# Gck – Hexokinase-4, Mus musculus

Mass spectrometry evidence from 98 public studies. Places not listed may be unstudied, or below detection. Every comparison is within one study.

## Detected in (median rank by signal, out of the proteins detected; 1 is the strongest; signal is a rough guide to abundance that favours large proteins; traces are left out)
- hepatocytes: #930 of 5300 (4 studies, 540 to 3700)
- liver: #980 of 4800 (85 studies, middle half 810 to 1200)
- primary hepatocytes: #1100 of 4900 (2 studies, 560 to 1600)
- quadriceps muscle: #2000 of 4000 (1 study)
- pancreatic islets: #3900 of 8400 (3 studies, 3300 to 4000)
- kidney: #4600 of 9400 (2 studies, 4100 to 5100)
- brain: #5300 of 11000 (1 study)
- subcutaneous adipose tissue: #6000 of 8700 (1 study)

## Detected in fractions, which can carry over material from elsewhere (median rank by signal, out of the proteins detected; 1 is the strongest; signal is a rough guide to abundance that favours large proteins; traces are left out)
- liver, extracellular matrix: #530 of 2800 (1 study)
- liver, nuclear extract: #830 of 6500 (1 study)
- liver, cytoplasm: #980 of 6600 (1 study)
- liver, post-nuclear supernatant: #830 of 3800 (1 study)

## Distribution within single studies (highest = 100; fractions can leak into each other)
- liver 100, brain 9, kidney 7
- liver 100, kidney 15, brain 15
- liver 100

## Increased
- membrane fraction of bone marrow cells from INR leukemic mice cultured ex vivo; methyl beta-cyclodextrin (24 h) vs vehicle: 1.6× (n=3)
- left ventricle of male C57BL/6J mice; old (20 months) vs young (3 months): 1.7× (n=5)
- liver of male C57BL/6 mice; NPLC0393 vs no NPLC0393, both with CCl4: 1.4× (n=3)
- liver of C57BL/6J mice; 4 weeks vs 1 week of age: 17× (n=10)
- liver of Ldlr-deficient mice; high-fat diet vs regular chow diet, 6 months: 2.3× (n=6)
- subcutaneous white adipose tissue of male C57BL/6J mice; cold (5 °C) vs thermoneutral (30 °C), 3 weeks: 3.8× (n=5)

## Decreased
- liver of male C57BL/6 mice; CCl4 vs olive oil control: 1.3× (n=3)
- liver of adult male C57BL/6J mice; high-fat diet alternating with ketogenic diet vs high-fat diet alone: 2.3× (n=2)
- livers of adult female mice after 24 h fasting; hepatocyte Tsc1 knockout with RagA GTP vs wild type: 2.3× (n=4)
- liver of mice; partial hepatectomy vs control: 1.7× (n=7)
- liver of adult female mice; fast food-mimicking diet vs low-fat diet, both housed at 22 °C for 24 weeks: 1.6× (n=6)

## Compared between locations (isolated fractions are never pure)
- Mus musculus nuclear extract; kidney vs liver, ZT4: quantified only in Liver ZT4 (n=3)
- Mus musculus nuclear extract; kidney vs liver, ZT7: quantified only in Liver ZT7 (n=3)
- Mus musculus nuclear extract; kidney vs liver, ZT10: quantified only in Liver ZT10 (n=3)
- Mus musculus; liver vs brain: 11× higher (n=2)
- Mus musculus; liver vs brain: 6.6× higher (n=2)
- Mus musculus membranes; lung vs liver: quantified only in Liver untreated (n=3)
- Mus musculus nuclear extract; lung vs liver, ZT10: quantified only in Liver ZT10 (n=3)